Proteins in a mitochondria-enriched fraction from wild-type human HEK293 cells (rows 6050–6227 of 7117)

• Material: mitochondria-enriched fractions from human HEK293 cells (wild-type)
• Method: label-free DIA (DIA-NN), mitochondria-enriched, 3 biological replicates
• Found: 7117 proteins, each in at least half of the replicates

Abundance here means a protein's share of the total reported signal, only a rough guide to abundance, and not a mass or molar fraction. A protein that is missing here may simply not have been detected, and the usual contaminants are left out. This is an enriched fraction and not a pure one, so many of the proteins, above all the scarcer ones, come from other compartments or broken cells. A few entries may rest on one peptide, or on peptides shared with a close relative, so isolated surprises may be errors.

| gene | accession | description | amount (ppm) | seen in | usual location |
| --- | --- | --- | --- | --- | --- |
| EDRF1 | Q3B7T1 | Erythroid differentiation-related factor 1 | 4.7 | 2/3 | nucleus |
| LIPE | Q05469 | Hormone-sensitive lipase | 4.7 | 3/3 | cell membrane and membrane |
| TIA1 | P31483 | Cytotoxic granule associated RNA binding protein TIA1 | 4.7 | 3/3 | nucleus and cytoplasm |
| NFX1 | Q12986 | Transcriptional repressor NF-X1 | 4.7 | 3/3 | nucleus |
| ZC3H18 | Q86VM9 | Zinc finger CCCH domain-containing protein 18 | 4.7 | 3/3 | nucleus |
| TRANK1 | O15050 | TPR and ankyrin repeat-containing protein 1 | 4.7 | 3/3 |  |
| SLC25A28 | Q96A46 | Mitoferrin-2 | 4.7 | 3/3 | mitochondrion |
| PPP3R1 | P63098 | Calcineurin subunit B type 1 | 4.7 | 3/3 | cytoplasm and cytosol |
| ZBTB48 | P10074 | Zinc finger and BTB domain-containing protein 48 | 4.7 | 3/3 | nucleus and chromosome |
| KDM5C | P41229 | Lysine-specific demethylase 5C | 4.7 | 2/3 | nucleus |
| CHCHD5 | Q9BSY4 | Coiled-coil-helix-coiled-coil-helix domain-containing protein 5 | 4.7 | 2/3 | mitochondrion |
| ZCRB1 | Q8TBF4 | Zinc finger CCHC-type and RNA-binding motif-containing protein 1 | 4.7 | 3/3 | nucleus and nucleoplasm |
| ATR | Q13535 | Serine/threonine-protein kinase ATR | 4.7 | 3/3 | nucleus and chromosome |
| SLC1A1 | P43005 | Excitatory amino acid transporter 3 | 4.7 | 3/3 | cell membrane and apical cell membrane |
| DBR1 | Q9UK59 | Lariat debranching enzyme | 4.7 | 3/3 | nucleus |
| GMCL2 | Q8NEA9 | Germ cell-less protein-like 2 | 4.7 | 3/3 | nucleus |
| DYNC2I1 | Q8WVS4 | Cytoplasmic dynein 2 intermediate chain 1 | 4.7 | 3/3 | cell projection and cilium |
| NABP1 | Q96AH0 | SOSS complex subunit B2 | 4.7 | 2/3 | nucleus |
| GCFC2 | P16383 | Intron Large complex component GCFC2 | 4.7 | 3/3 | nucleus and nucleoplasm |
| RUNX2 | Q13950 | Runt-related transcription factor 2 | 4.7 | 2/3 | nucleus and cytoplasm |
| FTO | Q9C0B1 | Alpha-ketoglutarate-dependent dioxygenase FTO | 4.7 | 3/3 | nucleus and cytoplasm |
| MED22 | Q15528 | Mediator of RNA polymerase II transcription subunit 22 | 4.6 | 3/3 | nucleus |
| SPG11 | Q96JI7 | Spatacsin | 4.6 | 3/3 | cytoplasm and cytosol |
| COL5A2 | P05997 | Collagen alpha-2(V) chain | 4.6 | 3/3 | secreted and extracellular space |
| TRIM27 | P14373 | Zinc finger protein RFP | 4.6 | 3/3 | nucleus and cytoplasm |
| SEC61G | P60059 | Protein transport protein Sec61 subunit gamma | 4.6 | 3/3 | endoplasmic reticulum |
| NLGN2 | Q8NFZ4 | Neuroligin-2 | 4.6 | 3/3 | cell membrane and postsynaptic cell membrane |
| SNRNP48 | Q6IEG0 | U11/U12 small nuclear ribonucleoprotein 48 kDa protein | 4.6 | 3/3 | nucleus |
| GSTM2 | P28161 | Glutathione S-transferase Mu 2 | 4.6 | 3/3 | cytoplasm |
| TOX4 | O94842 | TOX high mobility group box family member 4 | 4.6 | 3/3 | nucleus and chromosome |
| C9orf72 | Q96LT7 | Guanine nucleotide exchange factor C9orf72 | 4.6 | 3/3 | cytoplasm and nucleus |
| STK11 | Q15831 | Serine/threonine-protein kinase STK11 | 4.6 | 3/3 | nucleus and cytoplasm |
| SPAG1 | Q07617 | Sperm-associated antigen 1 | 4.6 | 3/3 | cytoplasm and dynein axonemal particle |
| SMARCAD1 | Q9H4L7 | SWI/SNF-related matrix-associated actin-dependent regulator of chromatin subfamily A containing DEAD/H box 1 | 4.6 | 3/3 | nucleus and chromosome |
| ILDR2 | Q71H61 | Immunoglobulin-like domain-containing receptor 2 | 4.6 | 3/3 | endoplasmic reticulum and cell junction |
| PLEKHA6 | Q9Y2H5 | Pleckstrin homology domain-containing family A member 6 | 4.6 | 3/3 |  |
| PDCD2 | Q16342 | Programmed cell death protein 2 | 4.6 | 3/3 | nucleus |
| MTERF2 | Q49AM1 | Transcription termination factor 2, mitochondrial | 4.6 | 3/3 | mitochondrion |
| COG6 | Q9Y2V7 | Conserved oligomeric Golgi complex subunit 6 | 4.6 | 3/3 | Golgi |
| HMCES | Q96FZ2 | Abasic site processing protein HMCES | 4.6 | 3/3 | chromosome |
| KIFAP3 | Q92845 | Kinesin-associated protein 3 | 4.6 | 3/3 |  |
| IGFBPL1 | Q8WX77 | Insulin-like growth factor-binding protein-like 1 | 4.6 | 3/3 | secreted |
| MAPK8 | P45983 | Mitogen-activated protein kinase 8 | 4.5 | 3/3 | cytoplasm and nucleus |
| CCDC102A | Q96A19 | Coiled-coil domain-containing protein 102A | 4.5 | 3/3 |  |
| PRPF18 | Q99633 | Pre-mRNA-splicing factor 18 | 4.5 | 3/3 | nucleus |
| WASF1 | Q92558 | Actin-binding protein WASF1 | 4.5 | 3/3 | cytoplasm and cytoskeleton |
| RASSF3 | Q86WH2 | Ras association domain-containing protein 3 | 4.5 | 3/3 | cytoplasm and cytoskeleton |
| LINGO1 | Q96FE5 | Leucine-rich repeat and immunoglobulin-like domain-containing nogo receptor-interacting protein 1 | 4.5 | 3/3 | cell membrane |
| RRM2B | Q7LG56 | Ribonucleoside-diphosphate reductase subunit M2 B | 4.5 | 3/3 | cytoplasm and nucleus |
| MGST2 | Q99735 | Microsomal glutathione S-transferase 2 | 4.5 | 3/3 | endoplasmic reticulum and microsome membrane |
| HAUS3 | Q68CZ6 | HAUS augmin-like complex subunit 3 | 4.5 | 3/3 | cytoplasm and cytoskeleton |
| CLCN6 | P51797 | H(+)/Cl(-) exchange transporter 6 | 4.5 | 3/3 | late endosome membrane |
| SIRPA | P78324 | Tyrosine-protein phosphatase non-receptor type substrate 1 | 4.5 | 3/3 | membrane |
| SDE2 | Q6IQ49 | Splicing regulator SDE2 | 4.5 | 3/3 | nucleus and cytoplasm |
| KDM4B | O94953 | Lysine-specific demethylase 4B | 4.5 | 2/3 | nucleus |
| ABHD4 | Q8TB40 | (Lyso)-N-acylphosphatidylethanolamine lipase | 4.5 | 3/3 |  |
| DSN1 | Q9H410 | Kinetochore-associated protein DSN1 homolog | 4.5 | 2/3 | nucleus and chromosome |
| TASOR2 | Q5VWN6 | Protein TASOR 2 | 4.5 | 2/3 |  |
| DNAJC21 | Q5F1R6 | DnaJ homolog subfamily C member 21 | 4.5 | 3/3 | cytoplasm and nucleus |
| CES3 | Q6UWW8 | Carboxylesterase 3 | 4.5 | 3/3 | endoplasmic reticulum |
| AKAP10 | O43572 | A-kinase anchor protein 10, mitochondrial | 4.5 | 3/3 | mitochondrion and membrane |
| POLR2H | P52434 | DNA-directed RNA polymerases I, II, and III subunit RPABC3 | 4.5 | 3/3 | nucleus and nucleolus |
| TENT2 | Q6PIY7 | Poly(A) RNA polymerase GLD2 | 4.5 | 3/3 | cytoplasm and nucleus |
| KANSL1 | Q7Z3B3 | KAT8 regulatory NSL complex subunit 1 | 4.5 | 2/3 | nucleus and chromosome |
| PIK3R2 | O00459 | Phosphatidylinositol 3-kinase regulatory subunit beta | 4.5 | 3/3 |  |
| UBE2O | Q9C0C9 | (E3-independent) E2 ubiquitin-conjugating enzyme | 4.5 | 3/3 | cytoplasm and nucleus |
| ARHGEF17 | Q96PE2 | Rho guanine nucleotide exchange factor 17 | 4.5 | 3/3 |  |
| FEM1B | Q9UK73 | Protein fem-1 homolog B | 4.5 | 3/3 | cytoplasm and nucleus |
| ULK1 | O75385 | Serine/threonine-protein kinase ULK1 | 4.4 | 3/3 | cytoplasm and cytosol |
| RAD51C | O43502 | DNA repair protein RAD51 homolog 3 | 4.4 | 3/3 | nucleus and cytoplasm |
| ELOVL6 | Q9H5J4 | Very long chain fatty acid elongase 6 | 4.4 | 3/3 | endoplasmic reticulum |
| ZNF219 | Q9P2Y4 | Zinc finger protein 219 | 4.4 | 2/3 | nucleus |
| ANKRD13A | Q8IZ07 | Ankyrin repeat domain-containing protein 13A | 4.4 | 3/3 | cell membrane and late endosome |
| TTC38 | Q5R3I4 | Tetratricopeptide repeat protein 38 | 4.4 | 3/3 |  |
| PCMTD2 | Q9NV79 | Protein-L-isoaspartate O-methyltransferase domain-containing protein 2 | 4.4 | 3/3 | cytoplasm |
| CWF19L2 | Q2TBE0 | CWF19-like protein 2 | 4.4 | 3/3 |  |
| NRP1 | O14786 | Neuropilin-1 | 4.4 | 3/3 | secreted and mitochondrion |
| BRAT1 | Q6PJG6 | Integrator complex assembly factor BRAT1 | 4.4 | 3/3 | nucleus and cytoplasm |
| NFKB1 | P19838 | Nuclear factor NF-kappa-B p105 subunit | 4.4 | 3/3 | cytoplasm and nucleus |
| LDB2 | O43679 | LIM domain-binding protein 2 | 4.4 | 3/3 | nucleus |
| ARHGAP18 | Q8N392 | Rho GTPase-activating protein 18 | 4.4 | 3/3 | cytoplasm |
| ELFN2 | Q5R3F8 | Protein phosphatase 1 regulatory subunit 29 | 4.4 | 3/3 | membrane |
| WIPF3 | A6NGB9 | WAS/WASL-interacting protein family member 3 | 4.4 | 3/3 | cytoplasm |
| C2orf69 | Q8N8R5 | Mitochondrial protein C2orf69 | 4.4 | 3/3 | mitochondrion |
| METTL14 | Q9HCE5 | N(6)-adenosine-methyltransferase non-catalytic subunit METTL14 | 4.4 | 3/3 | nucleus |
| RASSF1 | Q9NS23 | Ras association domain-containing protein 1 | 4.4 | 3/3 | cytoplasm and cytoskeleton |
| KIAA0586 | Q9BVV6 | Protein TALPID3 | 4.4 | 3/3 | cytoplasm and cytoskeleton |
| ATE1 | O95260 | Arginyl-tRNA--protein transferase 1 | 4.4 | 3/3 | nucleus and cytoplasm |
| RAPGEF1 | Q13905 | Rap guanine nucleotide exchange factor 1 | 4.4 | 3/3 | early endosome |
| L1CAM | P32004 | Neural cell adhesion molecule L1 | 4.4 | 3/3 | cell membrane and cell projection |
| PABPC4L | P0CB38 | Polyadenylate-binding protein 4-like | 4.4 | 3/3 |  |
| PHF3 | Q92576 | PHD finger protein 3 | 4.4 | 3/3 |  |
| MMS22L | Q6ZRQ5 | Protein MMS22-like | 4.4 | 2/3 | nucleus and chromosome |
| ZNF281 | Q9Y2X9 | Zinc finger protein 281 | 4.4 | 3/3 | nucleus |
| ARL13B | Q3SXY8 | ADP-ribosylation factor-like protein 13B | 4.4 | 3/3 | cell projection and cilium membrane |
| SPIN2B | Q9BPZ2 | Spindlin-2B | 4.3 | 3/3 | nucleus |
| MOCS3 | O95396 | Adenylyltransferase and sulfurtransferase MOCS3 | 4.3 | 2/3 | cytoplasm and cytosol |
| SURF2 | Q15527 | Surfeit locus protein 2 | 4.3 | 3/3 |  |
| MED12 | Q93074 | Mediator of RNA polymerase II transcription subunit 12 | 4.3 | 3/3 | nucleus |
| BLOC1S5 | Q8TDH9 | Biogenesis of lysosome-related organelles complex 1 subunit 5 | 4.3 | 3/3 |  |
| CAPZA2 | P47755 | F-actin-capping protein subunit alpha-2 | 4.3 | 3/3 |  |
| BRAP | Q7Z569 | BRCA1-associated protein | 4.3 | 3/3 | cytoplasm |
| KATNA1 | O75449 | Katanin p60 ATPase-containing subunit A1 | 4.3 | 3/3 | cytoplasm and midbody |
| NANS | Q9NR45 | N-acetylneuraminate-9-phosphate synthase | 4.3 | 2/3 |  |
| NUMBL | Q9Y6R0 | Numb-like protein | 4.3 | 3/3 | cytoplasm |
| ERCC5 | P28715 | DNA excision repair protein ERCC-5 | 4.3 | 3/3 | nucleus and chromosome |
| KAT8 | Q9H7Z6 | Histone acetyltransferase KAT8 | 4.3 | 3/3 | nucleus and chromosome |
| DBI | P07108 | Acyl-CoA-binding protein | 4.3 | 2/3 | endoplasmic reticulum and Golgi |
| GFOD1 | Q9NXC2 | Glucose-fructose oxidoreductase domain-containing protein 1 | 4.2 | 3/3 | secreted |
| ETFBKMT | Q8IXQ9 | Electron transfer flavoprotein beta subunit lysine methyltransferase | 4.2 | 3/3 | cytoplasm and mitochondrion |
| CARNMT1 | Q8N4J0 | Carnosine N-methyltransferase | 4.2 | 2/3 | cytoplasm and cytosol |
| MIER1 | Q8N108 | Mesoderm induction early response protein 1 | 4.2 | 3/3 | nucleus and cytoplasm |
| PRUNE1 | Q86TP1 | Exopolyphosphatase PRUNE1 | 4.2 | 3/3 | cytoplasm and nucleus |
| IFNAR1 | P17181 | Interferon alpha/beta receptor 1 | 4.2 | 3/3 | cell membrane and late endosome |
| TMEM54 | Q969K7 | Transmembrane protein 54 | 4.2 | 3/3 | membrane |
| GINS3 | Q9BRX5 | DNA replication complex GINS protein PSF3 | 4.2 | 3/3 | nucleus and chromosome |
| TGFBR3 | Q03167 | Transforming growth factor beta receptor type 3 | 4.2 | 3/3 | cell membrane and secreted |
| DAXX | Q9UER7 | Death domain-associated protein 6 | 4.2 | 3/3 | cytoplasm and nucleus |
| COPS6 | Q7L5N1 | COP9 signalosome complex subunit 6 | 4.2 | 3/3 | nucleus and cytoplasm |
| USP36 | Q9P275 | Ubiquitin carboxyl-terminal hydrolase 36 | 4.2 | 3/3 | nucleus and nucleolus |
| SCLT1 | Q96NL6 | Sodium channel and clathrin linker 1 | 4.2 | 3/3 | cytoplasm and cytoskeleton |
| AK6 | Q9Y3D8 | Adenylate kinase isoenzyme 6 | 4.2 | 3/3 | cytoplasm and nucleus |
| H1-0 | P07305 | Histone H1.0 | 4.2 | 3/3 | nucleus and chromosome |
| EML1 | O00423 | Echinoderm microtubule-associated protein-like 1 | 4.2 | 3/3 | cytoplasm and perinuclear region |
| POF1B | Q8WVV4 | Protein POF1B | 4.2 | 3/3 | cell junction and tight junction |
| SCAF8 | Q9UPN6 | SR-related and CTD-associated factor 8 | 4.2 | 3/3 | nucleus |
| ST6GAL1 | P15907 | Beta-galactoside alpha-2,6-sialyltransferase 1 | 4.2 | 3/3 | Golgi and secreted |
| ZBTB33 | Q86T24 | Transcriptional regulator Kaiso | 4.2 | 3/3 | nucleus and cytoplasm |
| COMMD3 | Q9UBI1 | COMM domain-containing protein 3 | 4.2 | 3/3 | cytoplasm and nucleus |
| CAPG | P40121 | Macrophage-capping protein | 4.2 | 3/3 | nucleus and cytoplasm |
| DERA | Q9Y315 | Deoxyribose-phosphate aldolase | 4.2 | 3/3 | cytoplasm and cytoplasmic granule |
| CCDC71L | Q8N9Z2 | Coiled-coil domain-containing protein 71L | 4.2 | 3/3 |  |
| CCNK | O75909 | Cyclin-K | 4.2 | 3/3 | nucleus |
| SH3BGRL2 | Q9UJC5 | SH3 domain-binding glutamic acid-rich-like protein 2 | 4.1 | 3/3 | nucleus |
| SECISBP2 | Q96T21 | Selenocysteine insertion sequence-binding protein 2 | 4.1 | 3/3 | nucleus and mitochondrion |
| UQCC3 | Q6UW78 | Ubiquinol-cytochrome-c reductase complex assembly factor 3 | 4.1 | 3/3 | mitochondrion |
| CREM | Q03060 | cAMP-responsive element modulator | 4.1 | 2/3 | nucleus and cytoplasm |
| USP32 | Q8NFA0 | Ubiquitin carboxyl-terminal hydrolase 32 | 4.1 | 3/3 | Golgi |
| CAMSAP3 | Q9P1Y5 | Calmodulin-regulated spectrin-associated protein 3 | 4.1 | 3/3 | cytoplasm and cytoskeleton |
| ZNG1C | Q5JTY5 | Zinc-regulated GTPase metalloprotein activator 1C | 4.1 | 3/3 | nucleus |
| CCNC | P24863 | Cyclin-C | 4.1 | 2/3 | nucleus |
| WDR35 | Q9P2L0 | WD repeat-containing protein 35 | 4.1 | 2/3 | cytoplasm and cytoskeleton |
| SERPINB9 | P50453 | Serpin B9 | 4.1 | 3/3 | cytoplasm |
| CENPE | Q02224 | Centromere-associated protein E | 4.1 | 3/3 | chromosome and centromere |
| CASP10 | Q92851 | Caspase-10 | 4.1 | 2/3 |  |
| ERCC2 | P18074 | General transcription and DNA repair factor IIH helicase subunit XPD | 4.1 | 3/3 | nucleus and cytoplasm |
| EFNA5 | P52803 | Ephrin-A5 | 4.1 | 3/3 | cell membrane and membrane |
| POLI | Q9UNA4 | DNA polymerase iota | 4.1 | 3/3 | nucleus |
| TMCC2 | O75069 | Transmembrane and coiled-coil domains protein 2 | 4.1 | 3/3 | endoplasmic reticulum |
| BABAM1 | Q9NWV8 | BRISC and BRCA1-A complex member 1 | 4.1 | 3/3 | cytoplasm and nucleus |
| L3MBTL3 | Q96JM7 | Lethal(3)malignant brain tumor-like protein 3 | 4.1 | 2/3 | nucleus |
| NRSN2 | Q9GZP1 | Neurensin-2 | 4.1 | 3/3 | membrane |
| MYBL2 | P10244 | Myb-related protein B | 4.1 | 3/3 | nucleus |
| DDX11 | Q96FC9 | ATP-dependent DNA helicase DDX11 | 4.1 | 2/3 | nucleus and nucleolus |
| TUT7 | Q5VYS8 | Terminal uridylyltransferase 7 | 4.1 | 3/3 | cytoplasm |
| TMEM175 | Q9BSA9 | Endosomal/lysosomal proton channel TMEM175 | 4.1 | 3/3 | endosome membrane and lysosome |
| PPHLN1 | Q8NEY8 | Periphilin-1 | 4.1 | 3/3 | nucleus and cytoplasm |
| ZSCAN29 | Q8IWY8 | Zinc finger and SCAN domain-containing protein 29 | 4.1 | 3/3 | nucleus |
| ZHX2 | Q9Y6X8 | Zinc fingers and homeoboxes protein 2 | 4.1 | 2/3 | nucleus |
| FOXP4 | Q8IVH2 | Forkhead box protein P4 | 4.1 | 3/3 | nucleus |
| TINAGL1 | Q9GZM7 | Tubulointerstitial nephritis antigen-like | 4.1 | 2/3 | secreted |
| PLK1 | P53350 | Serine/threonine-protein kinase PLK1 | 4.1 | 2/3 | nucleus and chromosome |
| CD82 | P27701 | CD82 antigen | 4.1 | 3/3 | cell membrane and cytoplasmic vesicle |
| PROSER3 | Q2NL68 | Proline and serine-rich protein 3 | 4.1 | 3/3 | cytoplasm and cytoskeleton |
| ZNF189 | O75820 | Zinc finger protein 189 | 4.1 | 3/3 | nucleus |
| RNF26 | Q9BY78 | E3 ubiquitin-protein ligase RNF26 | 4 | 3/3 | endoplasmic reticulum |
| URI1 | O94763 | Unconventional prefoldin RPB5 interactor 1 | 4 | 3/3 | nucleus and cytoplasm |
| RNPC3 | Q96LT9 | RNA-binding region-containing protein 3 | 4 | 3/3 | nucleus |
| UBE3B | Q7Z3V4 | Ubiquitin-protein ligase E3B | 4 | 3/3 | postsynaptic density |
| CDC26 | Q8NHZ8 | Anaphase-promoting complex subunit CDC26 | 4 | 3/3 | nucleus |
| PWWP2A | Q96N64 | PWWP domain-containing protein 2A | 4 | 3/3 | nucleus |
| EIF4E2 | O60573 | Eukaryotic translation initiation factor 4E type 2 | 4 | 3/3 | cytoplasm and p-body |
| ZSCAN25 | Q6NSZ9 | Zinc finger and SCAN domain-containing protein 25 | 4 | 2/3 | nucleus |
| IFI35 | P80217 | Interferon-induced 35 kDa protein | 4 | 3/3 | cytoplasm and nucleus |
| LSM11 | P83369 | U7 snRNA-associated Sm-like protein LSm11 | 4 | 2/3 | nucleus |
| HOXD13 | P35453 | Homeobox protein Hox-D13 | 4 | 3/3 | nucleus |
| CETN2 | P41208 | Centrin-2 | 4 | 2/3 | cytoplasm and cytoskeleton |
| PLCG1 | P19174 | 1-phosphatidylinositol 4,5-bisphosphate phosphodiesterase gamma-1 | 4 | 3/3 | cell projection and lamellipodium |